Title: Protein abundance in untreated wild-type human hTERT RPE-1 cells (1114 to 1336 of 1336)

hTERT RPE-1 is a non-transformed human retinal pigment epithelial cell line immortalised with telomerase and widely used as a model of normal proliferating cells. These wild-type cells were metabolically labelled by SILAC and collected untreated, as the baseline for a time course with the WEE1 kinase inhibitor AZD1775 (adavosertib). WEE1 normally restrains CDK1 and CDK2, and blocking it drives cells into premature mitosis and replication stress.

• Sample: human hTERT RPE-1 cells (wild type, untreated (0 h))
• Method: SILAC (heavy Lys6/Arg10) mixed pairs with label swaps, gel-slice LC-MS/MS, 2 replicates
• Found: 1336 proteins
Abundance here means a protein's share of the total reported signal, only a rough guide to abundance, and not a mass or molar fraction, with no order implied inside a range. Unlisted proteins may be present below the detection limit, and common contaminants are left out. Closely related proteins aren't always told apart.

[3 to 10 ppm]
• ABCF3
• ACAT2
• ACIN1
• ACTL6A
• ADAR
• AK1
• AK3
• AKR1C3
• ANXA4
• ARF5
• ATG3
• ATP5ME
• BAG2
• CALU
• CCDC47
• CCDC51
• CCNB1
• CDC20
• CEBPZ
• CELF1
• CLINT1
• CRTAP
• CSNK2B
• CTBP1
• DDX24
• DENR
• DHX16
• DHX36
• DIAPH1
• DNMBP
• DPM1
• DSP
• DYNC1LI1
• ECPAS
• EHD4
• ENOPH1
• ERO1A
• ETHE1
• EXOSC2
• EXOSC6
• FN1
• GALNT2
• GBF1
• GCLM
• GLB1
• GNG12
• GNL2
• GNPDA1
• HNRNPH2
• IGF2BP2
• IK
• IMP3
• KLC1
• KRAS
• KTN1
• LAP3
• LMAN2
• LSM2
• LUC7L2
• LYPLA1
• MACF1
• MAP1B
• MCMBP
• MESD
• METAP2
• MRPS22
• MTA2
• MTDH
• NCAPH
• NNT
• NOP10
• NRBP1
• OXA1L
• P4HA1
• PAPSS1
• PARVA
• PCBP4
• PCMT1
• PFKL
• PGM2
• PGM3
• PICALM
• PITRM1
• PMM2
• PNMA2
• PPP1CC
• PPP1R18
• PPT1
• PRKACA
• PRKAR2A
• PRPF3
• PRPF6
• PRPS1
• PTCD3
• PTGES3
• PTPN11
• PUM3
• PYCR1
• RAB18
• RAB21
• RAB8A
• RAB8B
• RELA
• RHEB
• RO60
• RPA1
• RSU1
• S100A10
• S100A11
• SAMM50
• SAP18
• SDHA
• SF3B6
• SFXN3
• SLC16A1
• SLC16A3
• SLC25A11
• SMC2
• SNW1
• SPR
• SQOR
• SRSF5
• STAG2
• SUB1
• SUGT1
• SWAP70
• TBCB
• TECR
• TFG
• TOP2B
• UBE2D2
• UGGT1
• UHRF1
• UQCRQ
• USO1
• UTP18
• UTP4
• VAC14
• WDR77
• WDR82
• YBX3
• YTHDF2

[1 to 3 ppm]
• #CONTAM#REFSEQ:XP_001252647 (Bos taurus) similar to endopin 2B
• AAAS
• AATF
• ABCF1
• ARHGEF1
• ARL6IP5
• ATL2
• CEP170
• CHID1
• CNOT1
• DHFR
• DNAJB1
• DNMT1
• DNTTIP2
• DTYMK
• EEA1
• EIF2B3
• FADS2
• FAM50A
• FHL2
• GNA11
• H1-10
• H2BC5
• HDGFL2
• HSPA13
• IGF2BP1
• LARP1
• LETM1
• LMO7
• MACROD1
• MANF
• MEST
• MPRIP
• MRPL13
• MRPL19
• MTHFD1L
• NAGK
• NCAPG
• NDUFB10
• NOC3L
• NPLOC4
• NUP107
• PCID2
• PDS5A
• PDXK
• PFKM
• POLR2B
• PPP6R3
• PRKAR1B
• PTX3
• RAD50
• RBM28
• RNPS1
• RPA2
• RPL26L1
• RRP1B
• SDHB
• SLC25A12
• SLC25A4
• SMARCA5
• SNX12
• TCF25
• TJP1
• TKFC
• TMEM214
• UBE2K
• UBLCP1
• UFD1
• UTP3
• WDR18
• YTHDF1
• YTHDF3

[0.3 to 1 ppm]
• #CONTAM#ENSEMBL:ENSBTAP00000007350 (Bos taurus) similar to Complement C4-A precursor
• AP1G1 AP-1 complex subunit gamma-1
• CHD4 Chromodomain-helicase-DNA-binding protein 4
• HMGA1 High mobility group protein HMG-I/HMG-Y
• MAP7D1 MAP7 domain-containing protein 1
• POTEJ POTE ankyrin domain family member J
• TFAM Transcription factor A, mitochondrial
• TRIP12 E3 ubiquitin-protein ligase TRIP12

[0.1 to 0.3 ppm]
• FXR2